## Sus scrofa OMA1 zinc metallopeptidase (OMA1)

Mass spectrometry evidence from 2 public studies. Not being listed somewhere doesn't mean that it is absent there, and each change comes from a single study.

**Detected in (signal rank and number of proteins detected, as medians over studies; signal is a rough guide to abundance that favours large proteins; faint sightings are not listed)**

right ventricle: no. 3400 of 5000 (1 study)
left atrium: no. 3500 of 5200 (1 study)
right atrium: no. 3600 of 5200 (1 study)
pancreatic ductal organoids: no. 5000 of 8300 (1 study)